Proteins in leaf apoplastic fluid of Arabidopsis thaliana infected with Albugo candida Nc2 [1-291 of 2040]

Albugo candida is an obligate biotrophic oomycete that causes white rust on many Brassicaceae. It grows between host cells and feeds through haustoria. Arabidopsis leaves were sampled 10 days after inoculation with isolate Nc2, and apoplastic fluid was collected by vacuum infiltration and gentle centrifugation. Proteins were matched to both the host proteome and the predicted Albugo proteomes.

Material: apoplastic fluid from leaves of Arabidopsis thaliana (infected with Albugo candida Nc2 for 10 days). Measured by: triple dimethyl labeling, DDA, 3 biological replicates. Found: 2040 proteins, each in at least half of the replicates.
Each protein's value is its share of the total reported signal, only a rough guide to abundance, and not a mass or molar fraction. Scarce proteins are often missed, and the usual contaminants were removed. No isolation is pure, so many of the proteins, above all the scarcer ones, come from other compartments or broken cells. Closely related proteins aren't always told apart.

LEC (Lectin-like protein LEC): 130000 ppm; rbcL (Ribulose bisphosphate carboxylase large chain): 58000 ppm; At2g14610 (Pathogenesis-related protein 1): 49000 ppm; At3g16530 (Lectin-like protein At3g16530): 40000 ppm; At1g75040 (Pathogenesis-related protein 5): 19000 ppm; BG2 (Glucan endo-1,3-beta-glucosidase, acidic isoform): 18000 ppm; RBCS-3B/RBCS-2B (Ribulose bisphosphate carboxylase small subunit 3B, chloroplastic): 17000 ppm; At1g29670 (GDSL esterase/lipase At1g29670): 17000 ppm; At4g20830 (Berberine bridge enzyme-like 19): 16000 ppm; GSTF2 (Glutathione S-transferase F2): 14000 ppm; At1g33590 (Leucine-rich repeat (LRR) family protein): 14000 ppm; CCI40267.1 (unnamed protein product) from Albugo candida: 13000 ppm; BG3 (Probable glucan endo-1,3-beta-glucosidase BG3): 12000 ppm; CCI40932.1 (unnamed protein product) from Albugo candida: 11000 ppm; AED3 (Aspartyl protease AED3): 11000 ppm; LTP1 (Non-specific lipid-transfer protein 1): 10000 ppm.
RBCS-1A (Ribulose bisphosphate carboxylase small subunit 1A, chloroplastic): 9800 ppm; SBT1.7 (Subtilisin-like protease SBT1.7): 9500 ppm; AED1 (Aspartyl protease AED1): 9100 ppm; At1g78830 (EP1-like glycoprotein 2): 8900 ppm; TGG1 (Myrosinase 1): 8800 ppm; F8K7.9 (DPP6 amino-terminal domain protein): 7700 ppm; T12E18_90 (AT3g54400/T12E18_90): 7500 ppm; At2g43590 (Endochitinase At2g43590): 7500 ppm; PAE11 (Pectin acetylesterase 11): 7200 ppm; PGIP1 (Polygalacturonase inhibitor 1): 7100 ppm; sks5 (AT1G76160 protein): 6400 ppm; ESP (N-(sulfonatooxy)alkenimidothioic acid sulfate-lyase (epithionitrile-forming)): 6100 ppm; PAE7 (Pectin acetylesterase 7): 6000 ppm; XTH24 (Xyloglucan endotransglucosylase/hydrolase protein 24): 5800 ppm; F14M19.180 (Glucose-6-phosphate 1-epimerase): 5400 ppm; CCI43949.1 (unnamed protein product) from Albugo candida: 5200 ppm.
CHI (Endochitinase CHI): 5200 ppm; BXL1 (Beta-D-xylosidase 1): 5100 ppm; CCI41081.1 (unnamed protein product) from Albugo candida: 4400 ppm; PGIP2 (Polygalacturonase inhibitor 2): 4400 ppm; CCI39712.1 (unnamed protein product) from Albugo candida: 4400 ppm; CYS4 (Cysteine proteinase inhibitor 4): 4300 ppm; At1g78820 (EP1-like glycoprotein 1): 4200 ppm; PER52 (Peroxidase 52): 4200 ppm; GLU1 (Ferredoxin-dependent glutamate synthase 1, chloroplastic/mitochondrial): 4200 ppm; F15K9.17 (Eukaryotic aspartyl protease family protein): 4100 ppm; LTP3 (Non-specific lipid-transfer protein 3): 4100 ppm; T1E4.2 (Leucine-rich repeat (LRR) family protein): 3900 ppm; PER34 (Peroxidase 34): 3900 ppm; BGAL4 (Beta-galactosidase 4): 3800 ppm; GER3 (Germin-like protein subfamily 3 member 3): 3700 ppm; BGAL6 (Beta-galactosidase 6): 3700 ppm.
F17A17.37 (F17A17.37 protein): 3600 ppm; DHAR1 (Glutathione S-transferase DHAR1, mitochondrial): 3300 ppm; DRT112 (Plastocyanin major isoform, chloroplastic): 3200 ppm; CYP20-3 (Peptidyl-prolyl cis-trans isomerase CYP20-3, chloroplastic): 3200 ppm; MS1 (5-methyltetrahydropteroyltriglutamate--homocysteine methyltransferase 1): 3200 ppm; BGAL2 (Beta-galactosidase 2): 3100 ppm; PER71 (Peroxidase 71): 2900 ppm; NADP-ME2 (NADP-dependent malic enzyme 2): 2800 ppm; CCI42480.1 (unnamed protein product) from Albugo candida: 2800 ppm; XYL1 (Alpha-xylosidase 1): 2700 ppm; CRRSP55 (Cysteine-rich repeat secretory protein 55): 2600 ppm; T30F21.20 (AT1G78460 protein): 2600 ppm; GLDP1 (Glycine dehydrogenase (decarboxylating) 1, mitochondrial): 2600 ppm; BAS1 (2-Cys peroxiredoxin BAS1, chloroplastic): 2600 ppm; FBA2 (Fructose-bisphosphate aldolase 2, chloroplastic): 2600 ppm; GGAT1 (Glutamate--glyoxylate aminotransferase 1): 2500 ppm.
CRK9 (Putative cysteine-rich receptor-like protein kinase 9): 2500 ppm; At2g43620 (Endochitinase At2g43620): 2500 ppm; At1g78850 (EP1-like glycoprotein 3): 2500 ppm; ENODL19 (Early nodulin-like protein 19): 2400 ppm; CRRSP38 (Cysteine-rich repeat secretory protein 38): 2400 ppm; AGAL1 (Alpha-galactosidase 1): 2400 ppm; SCPL35 (Serine carboxypeptidase-like 35): 2300 ppm; MDH1 (Malate dehydrogenase 1, cytoplasmic): 2300 ppm; BGAL8 (Beta-galactosidase 8): 2300 ppm; CCI44717.1 (unnamed protein product) from Albugo candida: 2200 ppm; ASPG1 (Protein ASPARTIC PROTEASE IN GUARD CELL 1): 2200 ppm; BXL4 (Beta-D-xylosidase 4): 2100 ppm; SBT1.8 (Subtilisin-like protease SBT1.8): 2100 ppm; At2g34930 (Disease resistance family protein / LRR family protein): 2100 ppm; CTIMC (Triosephosphate isomerase, cytosolic): 2100 ppm; HPR (Glycerate dehydrogenase HPR, peroxisomal): 2000 ppm.
ENO2 (Bifunctional enolase 2/transcriptional activator): 2000 ppm; At5g13980 (Probable alpha-mannosidase At5g13980): 2000 ppm; BXL7 (Probable beta-D-xylosidase 7): 2000 ppm; FSD1 (Superoxide dismutase [Fe] 1, chloroplastic): 2000 ppm; CAT3 (Catalase-3): 1900 ppm; CCI41093.1 (unnamed protein product) from Albugo candida: 1900 ppm; RBCS-1B (Ribulose bisphosphate carboxylase small subunit 1B, chloroplastic): 1800 ppm; PER50 (Peroxidase 50): 1800 ppm; CCI10223.1 (unnamed protein product) from Albugo candida: 1800 ppm; GDH3 (Glycine cleavage system H protein 3, mitochondrial): 1800 ppm; At3g55800 (Sedoheptulose-1,7-bisphosphatase, chloroplastic): 1800 ppm; CCI39981.1 (unnamed protein product) from Albugo candida: 1700 ppm; At1g29660 (GDSL esterase/lipase At1g29660): 1700 ppm; At4g16260 (Probable glucan endo-1,3-beta-glucosidase At4g16260): 1700 ppm; At3g20820 (Leucine-rich repeat (LRR) family protein): 1700 ppm; DGR2 (Protein DUF642 L-GALACTONO-1,4-LACTONE-RESPONSIVE GENE 2): 1700 ppm.
SKS6 (SKU5-similar 6): 1700 ppm; At1g03680 (Thioredoxin M1, chloroplastic): 1700 ppm; RIDA (Reactive Intermediate Deaminase A, chloroplastic): 1600 ppm; CCI47110.1 (unnamed protein product) from Albugo candida: 1600 ppm; ENODL2 (Early nodulin-like protein 2): 1600 ppm; LFNR2 (Ferredoxin--NADP reductase, leaf isozyme 2, chloroplastic): 1600 ppm; CSP41B (Chloroplast stem-loop binding protein of 41 kDa b, chloroplastic): 1600 ppm; At5g07830 (Heparanase-like protein 1): 1500 ppm; AIR12 (Auxin-induced in root cultures protein 12): 1500 ppm; FLA8 (Fasciclin-like arabinogalactan protein 8): 1500 ppm; At2g15220 (At2g15220/F15A23.4): 1500 ppm; CYCLASE1 (Cyclase-like protein 1): 1400 ppm; XTH4 (Xyloglucan endotransglucosylase/hydrolase protein 4): 1400 ppm; GSTU19 (Glutathione S-transferase U19): 1400 ppm; PME17 (Probable pectinesterase/pectinesterase inhibitor 17): 1300 ppm; LTP4 (Non-specific lipid-transfer protein 4): 1300 ppm.
CCI39708.1 (unnamed protein product) from Albugo candida: 1300 ppm; CCI48161.1 (unnamed protein product) from Albugo candida: 1300 ppm; CCI39710.1 (unnamed protein product) from Albugo candida: 1300 ppm; KTI5 (Kunitz trypsin inhibitor 5): 1300 ppm; CPN60A1 (Chaperonin 60 subunit alpha 1, chloroplastic): 1300 ppm; BGAL10 (Beta-galactosidase 10): 1300 ppm; GDPDL1 (Glycerophosphodiester phosphodiesterase GDPDL1): 1300 ppm; TRX3 (Thioredoxin H3): 1300 ppm; CCI40616.1 (unnamed protein product) from Albugo candida: 1300 ppm; CCI45231.1 (unnamed protein product) from Albugo candida: 1300 ppm; At1g53240 (Malate dehydrogenase 1, mitochondrial): 1200 ppm; AMY1 (Alpha-amylase 1): 1200 ppm; CORI3 (Cystine lyase CORI3): 1200 ppm; MPA1 (Puromycin-sensitive aminopeptidase): 1200 ppm; At3g05180 (GDSL esterase/lipase At3g05180): 1200 ppm; CICDH (Cytosolic isocitrate dehydrogenase [NADP]): 1200 ppm.
CCI45040.1 (unnamed protein product) from Albugo candida: 1200 ppm; CPN60B1 (Chaperonin 60 subunit beta 1, chloroplastic): 1200 ppm; CFBP1 (Fructose-1,6-bisphosphatase 1, chloroplastic): 1200 ppm; F14J22.4 (AT1G49750 protein): 1100 ppm; PPC2 (Phosphoenolpyruvate carboxylase 2): 1100 ppm; CSP41A (Chloroplast stem-loop binding protein of 41 kDa a, chloroplastic): 1100 ppm; At4g20840 (Berberine bridge enzyme-like 21): 1100 ppm; ASD1 (Alpha-L-arabinofuranosidase 1): 1100 ppm; FUC95A (Alpha-L-fucosidase 2): 1100 ppm; CCI49436.1 (unnamed protein product) from Albugo candida: 1100 ppm; ASP5 (Aspartate aminotransferase, chloroplastic): 1100 ppm; SKS4 (At4g22010): 1100 ppm; PREP1 (Presequence protease 1, chloroplastic/mitochondrial): 1000 ppm; SKU5 (Monocopper oxidase-like protein SKU5): 1000 ppm; GLX1 (Lactoylglutathione lyase GLX1): 1000 ppm; CCI41873.1 (unnamed protein product) from Albugo candida: 1000 ppm.
CCI44519.1 (unnamed protein product) from Albugo candida: 1000 ppm; PRXQ (Peroxiredoxin Q, chloroplastic): 1000 ppm; CCI46471.1 (unnamed protein product) from Albugo candida: 1000 ppm; FAD-OXR (Berberine bridge enzyme-like 22): 990 ppm; At1g28600 (GDSL esterase/lipase At1g28600): 990 ppm; GSTF10 (Glutathione S-transferase F10): 980 ppm; CCI39986.1 (unnamed protein product) from Albugo candida: 970 ppm; CCI39707.1 (unnamed protein product) from Albugo candida: 970 ppm; PAP26 (Bifunctional purple acid phosphatase 26): 950 ppm; CCI45681.1 (unnamed protein product) from Albugo candida: 950 ppm; PGLP1A/PGLP1B (Phosphoglycolate phosphatase 1A, chloroplastic): 920 ppm; LFNR1 (Ferredoxin--NADP reductase, leaf isozyme 1, chloroplastic): 920 ppm; PER53 (Peroxidase 53): 920 ppm; At2g37660 (Uncharacterized protein At2g37660, chloroplastic): 920 ppm; OASA1 (Cysteine synthase 1): 900 ppm; At5g11420 (BIIDXI-like protein At5g11420): 900 ppm.
CCI48599.1 (unnamed protein product) from Albugo candida: 900 ppm; At5g02240 (Uncharacterized protein At5g02240): 890 ppm; CCI48459.1 (unnamed protein product) from Albugo candida: 890 ppm; CCI10141.1 (unnamed protein product) from Albugo candida: 880 ppm; PSBP1 (Oxygen-evolving enhancer protein 2-1, chloroplastic): 880 ppm; FLA9 (Fasciclin-like arabinogalactan protein 9): 880 ppm; At1g33610 (Leucine-rich repeat (LRR) family protein): 860 ppm; BXL6 (Probable beta-D-xylosidase 6): 850 ppm; At3g15360 (Thioredoxin M4, chloroplastic): 850 ppm; XTH7 (Probable xyloglucan endotransglucosylase/hydrolase protein 7): 840 ppm; At5g20950 (Beta-D-glucan exohydrolase-like protein): 830 ppm; PAE3 (Pectin acetylesterase 3): 830 ppm; CHI-B (Basic endochitinase B): 830 ppm; ChiC (Class V chitinase): 820 ppm; HSP70-1 (Heat shock 70 kDa protein 1): 820 ppm; CuAOgamma2 (Amine oxidase [copper-containing] gamma 2): 810 ppm.
PPA6 (Soluble inorganic pyrophosphatase 6, chloroplastic): 800 ppm; CYP18-4 (Peptidyl-prolyl cis-trans isomerase CYP18-4): 790 ppm; At1g30720 (Berberine bridge enzyme-like 10): 790 ppm; RNS1 (Ribonuclease 1): 790 ppm; LPD1 (Dihydrolipoyl dehydrogenase 1, mitochondrial): 790 ppm; At3g26380 (Alpha-galactosidase): 760 ppm; CCI40931.1 (unnamed protein product) from Albugo candida: 760 ppm; At3g23450 (Transmembrane protein): 750 ppm; LAP1 (Leucine aminopeptidase 1): 750 ppm; F9D16.140 (AT4G23670 protein): 740 ppm; PPL1 (PsbP-like protein 1, chloroplastic): 730 ppm; CCI10365.1 (unnamed protein product) from Albugo candida: 720 ppm; HEL (Hevein-like preproprotein): 710 ppm; F14J22.5 (F14J22.5 protein): 710 ppm; FLA2 (Fasciclin-like arabinogalactan protein 2): 700 ppm; At2g43580 (Endochitinase At2g43580): 700 ppm.
SBT1.4 (Subtilisin-like protease SBT1.4): 700 ppm; PAE12 (Pectin acetylesterase 12): 690 ppm; FLA7 (Fasciclin-like arabinogalactan protein 7): 690 ppm; AGLU1 (Maltase): 680 ppm; XTH6 (Probable xyloglucan endotransglucosylase/hydrolase protein 6): 680 ppm; At4g24350 (Phosphorylase superfamily protein): 680 ppm; CCI50282.1 (unnamed protein product) from Albugo candida: 670 ppm; At3g26720 (Alpha-mannosidase At3g26720): 670 ppm; CCI50303.1 (unnamed protein product) from Albugo candida: 650 ppm; GGT1 (Glutathione hydrolase 1): 640 ppm; At1g32060 (Phosphoribulokinase, chloroplastic): 640 ppm; FLA1 (Fasciclin-like arabinogalactan protein 1): 630 ppm; SAHH1 (Adenosylhomocysteinase 1): 620 ppm; TRXM2 (Thioredoxin M2, chloroplastic): 620 ppm; FOX1 (Berberine bridge enzyme-like 3): 620 ppm; At5g18470 (Curculin-like (Mannose-binding) lectin family protein): 620 ppm.
AGAL2 (Alpha-galactosidase 2): 620 ppm; CCI39954.1 (unnamed protein product) from Albugo candida: 610 ppm; At1g79720 (At1g79720): 610 ppm; EXLA1 (Expansin-like A1): 610 ppm; CCI40136.1 (unnamed protein product) from Albugo candida: 610 ppm; BXL5 (Probable beta-D-xylosidase 5): 600 ppm; NDK1 (Nucleoside diphosphate kinase 1): 590 ppm; SCPL20 (Serine carboxypeptidase-like 20): 590 ppm; CCI39538.1 (unnamed protein product) from Albugo candida: 590 ppm; T24H18_120 (Proline-tRNA ligase (DUF1680)): 590 ppm; BGAL1 (Beta-galactosidase 1): 580 ppm; CCI45143.1 (unnamed protein product) from Albugo candida: 580 ppm; KTI4 (Kunitz trypsin inhibitor 4): 580 ppm; CCI48813.1 (unnamed protein product) from Albugo candida: 580 ppm; CCI41560.1 (unnamed protein product) from Albugo candida: 580 ppm; At3g23600 (AT3g23600/MDB19_9): 580 ppm.
BCA2 (Beta carbonic anhydrase 2, chloroplastic): 570 ppm; CYP18-3 (Peptidyl-prolyl cis-trans isomerase CYP18-3): 570 ppm; CSD2 (Superoxide dismutase [Cu-Zn] 2, chloroplastic): 570 ppm; MP3 (Probable steroid-binding protein 3): 570 ppm; FBA1 (Fructose-bisphosphate aldolase 1, chloroplastic): 560 ppm; CCI42487.1 (unnamed protein product) from Albugo candida: 550 ppm; SCPL42 (Serine carboxypeptidase-like 42): 550 ppm; At1g53070 (Lectin-like protein At1g53070): 550 ppm; EXPA1 (Expansin-A1): 550 ppm; UGP2 (UTP--glucose-1-phosphate uridylyltransferase 2): 540 ppm; CCI46955.1 (unnamed protein product) from Albugo candida: 540 ppm; TKL-1 (Transketolase-1, chloroplastic): 540 ppm; CCI42115.1 (unnamed protein product) from Albugo candida: 540 ppm; RUB2/RUB1 (Ubiquitin-NEDD8-like protein RUB2): 540 ppm; BFRUCT4 (Acid beta-fructofuranosidase 4, vacuolar): 540 ppm; PDIL1-1 (Protein disulfide isomerase-like 1-1): 540 ppm.
ALDH2C4 (Aldehyde dehydrogenase family 2 member C4): 540 ppm; SCPL48 (Serine carboxypeptidase-like 48): 540 ppm; GDCST (Aminomethyltransferase, mitochondrial): 530 ppm; GLO1 (Glycolate oxidase 1): 530 ppm; PGM2 (Probable 2,3-bisphosphoglycerate-independent phosphoglycerate mutase 2): 530 ppm; ACO1 (Aconitate hydratase 1): 530 ppm; CCI41416.1 (unnamed protein product) from Albugo candida: 520 ppm; CuAOalpha2 (Amine oxidase [copper-containing] alpha 2, peroxisomal): 520 ppm; PER51 (Peroxidase 51): 520 ppm; CPX1 (Coproporphyrinogen-III oxidase 1, chloroplastic): 520 ppm; CPN60 (Chaperonin CPN60, mitochondrial): 510 ppm; BGLU44 (Beta-glucosidase 44): 510 ppm; CCI50425.1 (unnamed protein product) from Albugo candida: 500 ppm; GDPDL3 (Glycerophosphodiester phosphodiesterase GDPDL3): 500 ppm; At4g34480 (Glucan endo-1,3-beta-glucosidase 7): 500 ppm; EXL4 (Protein EXORDIUM-like 4): 500 ppm.
FLR1 (Leucine-rich repeat protein FLOR 1): 490 ppm; AOR (NADPH-dependent alkenal/one oxidoreductase, chloroplastic): 490 ppm; CCI48939.1 (unnamed protein product) from Albugo candida: 480 ppm; CCI42077.1 (unnamed protein product) from Albugo candida: 480 ppm; CCI44713.1 (unnamed protein product) from Albugo candida: 480 ppm; FBA8 (Fructose-bisphosphate aldolase 8, cytosolic): 470 ppm; EMB2360 (Glutathione reductase, chloroplastic): 460 ppm; ACBP6 (Acyl-CoA-binding domain-containing protein 6): 460 ppm; CCI11441.1 (unnamed protein product) from Albugo candida: 460 ppm; EP3 (Endochitinase EP3): 450 ppm; GAPC2 (Glyceraldehyde-3-phosphate dehydrogenase GAPC2, cytosolic): 450 ppm; TRX5 (Thioredoxin H5): 440 ppm; GEP (Probable glutamyl endopeptidase, chloroplastic): 440 ppm; PGI1 (Glucose-6-phosphate isomerase 1, chloroplastic): 420 ppm; TBL37 (Protein trichome birefringence-like 37): 420 ppm; At2g44920 (Thylakoid lumenal 15 kDa protein 1, chloroplastic): 420 ppm.
CATHB3 (Cathepsin B-like protease 3): 410 ppm; CCI42877.1 (unnamed protein product) from Albugo candida: 410 ppm; At1g55265 (At1g55265): 400 ppm; BCB (Blue copper protein): 400 ppm; APM1 (Aminopeptidase M1): 400 ppm; CRSP (CO(2)-response secreted protease): 400 ppm; TCTP1 (Translationally-controlled tumor protein 1): 400 ppm; BIP2 (Heat shock 70 kDa protein BIP2): 400 ppm; EXPA8 (Expansin-A8): 400 ppm; CCI44546.1 (unnamed protein product) from Albugo candida: 390 ppm; CCI49829.1 (unnamed protein product) from Albugo candida: 390 ppm; At5g43570 (Serine protease inhibitor, potato inhibitor I-type family protein): 380 ppm; MOD1 (Enoyl-[acyl-carrier-protein] reductase [NADH], chloroplastic): 380 ppm; At3g24170 (Glutathione reductase, cytosolic): 380 ppm; BGAL3 (Beta-galactosidase 3): 380 ppm; THI1 (Thiamine thiazole synthase, chloroplastic): 380 ppm.
FKBP13 (Peptidyl-prolyl cis-trans isomerase FKBP13, chloroplastic): 380 ppm; ALEU (Thiol protease aleurain): 370 ppm; FLA13 (Fasciclin-like arabinogalactan protein 13): 370 ppm.

Lectin-like protein LEC tops the list. Also near the top are pathogenesis-related proteins PR1 and PR5 and the acidic beta-1,3-glucanase BG2, all classic salicylic-acid-associated defence proteins, with endochitinases and polygalacturonase inhibitors further down. Several unnamed proteins from the Albugo predicted proteome rank among the abundant entries. Rubisco and other chloroplast proteins remain, reflecting some leakage of cell contents.